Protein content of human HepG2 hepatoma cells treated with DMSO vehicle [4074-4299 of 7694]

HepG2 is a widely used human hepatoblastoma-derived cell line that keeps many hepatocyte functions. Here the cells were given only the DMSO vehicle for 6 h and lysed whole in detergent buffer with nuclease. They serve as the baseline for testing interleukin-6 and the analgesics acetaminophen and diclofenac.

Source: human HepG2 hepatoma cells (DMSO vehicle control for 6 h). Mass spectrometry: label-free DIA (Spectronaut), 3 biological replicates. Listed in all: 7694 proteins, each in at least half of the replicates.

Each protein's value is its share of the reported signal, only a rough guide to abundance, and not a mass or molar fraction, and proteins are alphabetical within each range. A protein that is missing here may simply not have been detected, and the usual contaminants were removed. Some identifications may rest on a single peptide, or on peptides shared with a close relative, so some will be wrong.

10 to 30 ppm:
gene	protein_id	name
ABITRAM	Q9NX38	Protein Abitram
ADO	Q96SZ5	2-aminoethanethiol dioxygenase
AKT2	P31751	RAC-beta serine/threonine-protein kinase
ALKBH7	Q9BT30	Alpha-ketoglutarate-dependent dioxygenase alkB homolog 7, mitochondrial
AMACR	Q9UHK6	Alpha-methylacyl-CoA racemase
AMDHD2	Q9Y303	N-acetylglucosamine-6-phosphate deacetylase
AP1S2	P56377	AP-1 complex subunit sigma-2
ARHGAP5	Q13017	Rho GTPase-activating protein 5
ARHGEF2	Q92974	Rho guanine nucleotide exchange factor 2
ARHGEF40	Q8TER5	Rho guanine nucleotide exchange factor 40
ARMC8	Q8IUR7	Armadillo repeat-containing protein 8
ASMTL	O95671	Probable bifunctional dTTP/UTP pyrophosphatase/methyltransferase protein
ASXL2	Q76L83	Putative Polycomb group protein ASXL2
ATAD5	Q96QE3	ATPase family AAA domain-containing protein 5
BACC1	Q8IXM2	BPTF-associated chromatin complex component 1
BCS1L	Q9Y276	Mitochondrial chaperone BCS1
BRAT1	Q6PJG6	Integrator complex assembly factor BRAT1
C17orf75	Q9HAS0	Protein Njmu-R1
CAMK1	Q14012	Calcium/calmodulin-dependent protein kinase type 1
CAMK2G	Q13555	Calcium/calmodulin-dependent protein kinase type II subunit gamma
CBX4	O00257	E3 SUMO-protein ligase CBX4
CCDC88A	Q3V6T2	Girdin
CCDC88C	Q9P219	Protein Daple
CCNB1	P14635	G2/mitotic-specific cyclin-B1
CDAN1	Q8IWY9	Codanin-1
CEP43	O95684	Centrosomal protein 43
CERS6	Q6ZMG9	Ceramide synthase 6
CHD3	Q12873	Chromodomain-helicase-DNA-binding protein 3
CHMP2A	O43633	Charged multivesicular body protein 2a
CLTA	P09496	Clathrin light chain A
CNOT6L	Q96LI5	CCR4-NOT transcription complex subunit 6-like
COG4	Q9H9E3	Conserved oligomeric Golgi complex subunit 4
COX17	Q14061	Cytochrome c oxidase copper chaperone
CYBA	P13498	Cytochrome b-245 light chain
DAB2	P98082	Disabled homolog 2
DBN1	Q16643	Drebrin
DDX51	Q8N8A6	ATP-dependent RNA helicase DDX51
DGLUCY	Q7Z3D6	D-glutamate cyclase, mitochondrial
DHX29	Q7Z478	ATP-dependent RNA helicase DHX29
DHX35	Q9H5Z1	Probable ATP-dependent RNA helicase DHX35
DNAJC13	O75165	DnaJ homolog subfamily C member 13
DNAJC17	Q9NVM6	DnaJ homolog subfamily C member 17
DNAJC21	Q5F1R6	DnaJ homolog subfamily C member 21
DPEP1	P16444	Dipeptidase 1
DPY19L1	Q2PZI1	Protein C-mannosyl-transferase DPY19L1
EED	O75530	Polycomb protein EED
EFL1	Q7Z2Z2	Elongation factor-like GTPase 1
EHBP1L1	Q8N3D4	EH domain-binding protein 1-like protein 1
EHMT2	Q96KQ7	Histone-lysine N-methyltransferase EHMT2
ELF1	P32519	ETS-related transcription factor Elf-1
EMC8	O43402	ER membrane protein complex subunit 8
EMSY	Q7Z589	BRCA2-interacting transcriptional repressor EMSY
ENDOG	Q14249	Endonuclease G, mitochondrial
EPM2AIP1	Q7L775	EPM2A-interacting protein 1
EPS15	P42566	Epidermal growth factor receptor substrate 15
ERAP2	Q6P179	Endoplasmic reticulum aminopeptidase 2
ERBIN	Q96RT1	Erbin
ERCC3	P19447	General transcription and DNA repair factor IIH helicase/translocase subunit XPB
ESRP2	Q9H6T0	Epithelial splicing regulatory protein 2
EXOC8	Q8IYI6	Exocyst complex component 8
F8A1	P23610	40-kDa huntingtin-associated protein
FITM2	Q8N6M3	Acyl-coenzyme A diphosphatase FITM2
FREM1	Q5H8C1	FRAS1-related extracellular matrix protein 1
FTSJ1	Q9UET6	tRNA (cytidine(32)/guanosine(34)-2'-O)-methyltransferase
FXYD2	P54710	Sodium/potassium-transporting ATPase subunit gamma
GCSH	P23434	Glycine cleavage system H protein, mitochondrial
GGPS1	O95749	Geranylgeranyl pyrophosphate synthase
GLE1	Q53GS7	mRNA export factor GLE1
GPATCH4	Q5T3I0	G patch domain-containing protein 4
GPATCH8	Q9UKJ3	G patch domain-containing protein 8
GTPBP1	O00178	GTP-binding protein 1
GUSB	P08236	Beta-glucuronidase
HABP4	Q5JVS0	Intracellular hyaluronan-binding protein 4
HACD2	Q6Y1H2	Very-long-chain (3R)-3-hydroxyacyl-CoA dehydratase 2
HARS2	P49590	Histidine--tRNA ligase, mitochondrial
HAUS5	O94927	HAUS augmin-like complex subunit 5
HEATR5A	Q86XA9	HEAT repeat-containing protein 5A
HOOK1	Q9UJC3	Protein Hook homolog 1
IFI30	P13284	Gamma-interferon-inducible lysosomal thiol reductase
INTS1	Q8N201	Integrator complex subunit 1
ITGA1	P56199	Integrin alpha-1
KEAP1	Q14145	Kelch-like ECH-associated protein 1
KHNYN	O15037	Protein KHNYN
KIF16B	Q96L93	Kinesin-like protein KIF16B
KLB	Q86Z14	Beta-klotho
KNTC1	P50748	Kinetochore-associated protein 1
KRI1	Q8N9T8	Protein KRI1 homolog
LAPTM4A	Q15012	Lysosomal-associated transmembrane protein 4A
LMCD1	Q9NZU5	LIM and cysteine-rich domains protein 1
LZIC	Q8WZA0	Protein LZIC
MAGED4	Q96JG8	Melanoma-associated antigen D4
MAGI1	Q96QZ7	Membrane-associated guanylate kinase, WW and PDZ domain-containing protein 1
MALT1	Q9UDY8	Mucosa-associated lymphoid tissue lymphoma translocation protein 1
MAN1B1	Q9UKM7	Endoplasmic reticulum mannosyl-oligosaccharide 1,2-alpha-mannosidase
MANEA	Q5SRI9	Glycoprotein endo-alpha-1,2-mannosidase
MAP1A	P78559	Microtubule-associated protein 1A
MAP1S	Q66K74	Microtubule-associated protein 1S
MBD2	Q9UBB5	Methyl-CpG-binding domain protein 2
MED17	Q9NVC6	Mediator of RNA polymerase II transcription subunit 17
MEN1	O00255	Menin
METTL16	Q86W50	RNA N(6)-adenosine-methyltransferase METTL16
METTL5	Q9NRN9	rRNA N(6)-adenosine-methyltransferase METTL5
METTL9	Q9H1A3	Protein-L-histidine N-pros-methyltransferase
MGMT	P16455	Methylated-DNA--protein-cysteine methyltransferase
MLLT1	Q03111	Protein ENL
MLXIPL	Q9NP71	Carbohydrate-responsive element-binding protein
MOB2	Q70IA6	MOB kinase activator 2
MORC2	Q9Y6X9	ATPase MORC2
MPC1	Q9Y5U8	Mitochondrial pyruvate carrier 1
MPDZ	O75970	Multiple PDZ domain protein
MPZL1	O95297	Myelin protein zero-like protein 1
MRGBP	Q9NV56	MRG/MORF4L-binding protein
MRM1	Q6IN84	rRNA methyltransferase 1, mitochondrial
MT1G	P13640	Metallothionein-1G
MTERF4	Q7Z6M4	Transcription termination factor 4, mitochondrial
MTX3	Q5HYI7	Metaxin-3
MYORG	Q6NSJ0	Myogenesis-regulating glycosidase
NAA30	Q147X3	N-alpha-acetyltransferase 30
NADSYN1	Q6IA69	Glutamine-dependent NAD(+) synthetase
NDUFA1	O15239	NADH dehydrogenase [ubiquinone] 1 alpha subcomplex subunit 1
NECAP1	Q8NC96	Adaptin ear-binding coat-associated protein 1
NFIA	Q12857	Nuclear factor 1 A-type
NHEJ1	Q9H9Q4	Non-homologous end-joining factor 1
NHERF2	Q15599	Na(+)/H(+) exchange regulatory cofactor NHE-RF2
NKAP	Q8N5F7	NF-kappa-B-activating protein
NOL4L	Q96MY1	Nucleolar protein 4-like
NR3C1	P04150	Glucocorticoid receptor
NRM	Q8IXM6	Nurim
NUDT19	A8MXV4	Acyl-coenzyme A diphosphatase NUDT19
NUSAP1	Q9BXS6	Nucleolar and spindle-associated protein 1
ORC6	Q9Y5N6	Origin recognition complex subunit 6
ORMDL3	Q8N138	ORM1-like protein 3
OSBPL10	Q9BXB5	Oxysterol-binding protein-related protein 10
OSBPL8	Q9BZF1	Oxysterol-binding protein-related protein 8
OXSM	Q9NWU1	3-oxoacyl-[acyl-carrier-protein] synthase, mitochondrial
P3H4	Q92791	Endoplasmic reticulum protein SC65
PACS1	Q6VY07	Phosphofurin acidic cluster sorting protein 1
PARP12	Q9H0J9	Protein mono-ADP-ribosyltransferase PARP12
PARP2	Q9UGN5	Poly [ADP-ribose] polymerase 2
PARVA	Q9NVD7	Alpha-parvin
PCIF1	Q9H4Z3	mRNA (2'-O-methyladenosine-N(6)-)-methyltransferase
PDE6D	O43924	Retinal rod rhodopsin-sensitive cGMP 3',5'-cyclic phosphodiesterase subunit delta
PDK1	Q15118	[Pyruvate dehydrogenase (acetyl-transferring)] kinase isozyme 1, mitochondrial
PFDN1	O60925	Prefoldin subunit 1
PHAX	Q9H814	Phosphorylated adapter RNA export protein
PHF14	O94880	PHD finger protein 14
PHKG2	P15735	Phosphorylase b kinase gamma catalytic chain, liver/testis isoform
PLA2G12B	Q9BX93	Group XIIB secretory phospholipase A2-like protein
PLCB3	Q01970	1-phosphatidylinositol 4,5-bisphosphate phosphodiesterase beta-3
PLGRKT	Q9HBL7	Plasminogen receptor (KT)
POLD2	P49005	DNA polymerase delta subunit 2
POLR3B	Q9NW08	DNA-directed RNA polymerase III subunit RPC2
POLR3D	P05423	DNA-directed RNA polymerase III subunit RPC4
PPIC	P45877	Peptidyl-prolyl cis-trans isomerase C
PPOX	P50336	Protoporphyrinogen oxidase
PPP2R5E	Q16537	Serine/threonine-protein phosphatase 2A 56 kDa regulatory subunit epsilon isoform
PPP6R1	Q9UPN7	Serine/threonine-protein phosphatase 6 regulatory subunit 1
PPP6R3	Q5H9R7	Serine/threonine-protein phosphatase 6 regulatory subunit 3
PRCC	Q92733	Proline-rich protein PRCC
PRPF38B	Q5VTL8	Pre-mRNA-splicing factor 38B
PTPRF	P10586	Receptor-type tyrosine-protein phosphatase F
QRICH1	Q2TAL8	Transcriptional regulator QRICH1
RABEP2	Q9H5N1	Rab GTPase-binding effector protein 2
RANBP10	Q6VN20	Ran-binding protein 10
RB1	P06400	Retinoblastoma-associated protein
RBBP8	Q99708	DNA endonuclease RBBP8
RBCK1	Q9BYM8	RanBP-type and C3HC4-type zinc finger-containing protein 1
RBM19	Q9Y4C8	Probable RNA-binding protein 19
RBMX2	Q9Y388	RNA-binding motif protein, X-linked 2
RDH10	Q8IZV5	Retinol dehydrogenase 10
RELL1	Q8IUW5	RELT-like protein 1
RFK	Q969G6	Riboflavin kinase
RIDA	P52758	2-iminobutanoate/2-iminopropanoate deaminase
RIGI	O95786	Antiviral innate immune response receptor RIG-I
RNASEH2B	Q5TBB1	Ribonuclease H2 subunit B
RNF25	Q96BH1	E3 ubiquitin-protein ligase RNF25
RNGTT	O60942	mRNA-capping enzyme
RPF1	Q9H9Y2	Ribosome production factor 1
RPP38	P78345	Ribonuclease P protein subunit p38
RRP7A	Q9Y3A4	Ribosomal RNA-processing protein 7 homolog A
RTN4IP1	Q8WWV3	NAD(P)H oxidoreductase RTN4IP1, mitochondrial
S100A1	P23297	Protein S100-A1
SC5D	O75845	Lathosterol oxidase
SDHD	O14521	Succinate dehydrogenase [ubiquinone] cytochrome b small subunit, mitochondrial
SERINC5	Q86VE9	Serine incorporator 5
SIRT3	Q9NTG7	NAD-dependent protein deacetylase sirtuin-3, mitochondrial
SLC11A2	P49281	Natural resistance-associated macrophage protein 2
SLC25A46	Q96AG3	Mitochondrial outer membrane protein SLC25A46
SLC26A6	Q9BXS9	Solute carrier family 26 member 6
SLC30A10	Q6XR72	Calcium/manganese antiporter SLC30A10
SLC6A14	Q9UN76	Sodium- and chloride-dependent neutral and basic amino acid transporter B(0+)
SMAD4	Q13485	Mothers against decapentaplegic homolog 4
SMG8	Q8ND04	Nonsense-mediated mRNA decay factor SMG8
STAT2	P52630	Signal transducer and activator of transcription 2
SUMF1	Q8NBK3	Formylglycine-generating enzyme
SUMF2	Q8NBJ7	Inactive C-alpha-formylglycine-generating enzyme 2
TAB1	Q15750	TGF-beta-activated kinase 1 and MAP3K7-binding protein 1
TBC1D17	Q9HA65	TBC1 domain family member 17
TCF20	Q9UGU0	Transcription factor 20
TICRR	Q7Z2Z1	Treslin
TIMM22	Q9Y584	Mitochondrial import inner membrane translocase subunit Tim22
TMEM14C	Q9P0S9	Transmembrane protein 14C
TMEM63A	O94886	Mechanosensitive cation channel TMEM63A
TMLHE	Q9NVH6	Trimethyllysine dioxygenase, mitochondrial
TNPO3	Q9Y5L0	Transportin-3
TOR1A	O14656	Torsin-1A
TRAF2	Q12933	TNF receptor-associated factor 2
TRAPPC6B	Q86SZ2	Trafficking protein particle complex subunit 6B
TRIM56	Q9BRZ2	E3 ubiquitin-protein ligase TRIM56
TSC2	P49815	Tuberin
TYMP	P19971	Thymidine phosphorylase
URB2	Q14146	Unhealthy ribosome biogenesis protein 2 homolog
USP34	Q70CQ2	Ubiquitin carboxyl-terminal hydrolase 34
USP36	Q9P275	Ubiquitin carboxyl-terminal hydrolase 36
VPS18	Q9P253	Vacuolar protein sorting-associated protein 18 homolog
VPS33B	Q9H267	Vacuolar protein sorting-associated protein 33B
VPS45	Q9NRW7	Vacuolar protein sorting-associated protein 45
WASHC2A	Q641Q2	WASH complex subunit 2A
WASHC5	Q12768	WASH complex subunit 5
WDR26	Q9H7D7	WD repeat-containing protein 26
XXYLT1	Q8NBI6	Xyloside xylosyltransferase 1
YAP1	P46937	Transcriptional coactivator YAP1
ZC3H7A	Q8IWR0	Zinc finger CCCH domain-containing protein 7A
ZCCHC17	Q9NP64	Zinc finger CCHC domain-containing protein 17
ZMYM4	Q5VZL5	Zinc finger MYM-type protein 4
ZNF318	Q5VUA4	Zinc finger protein 318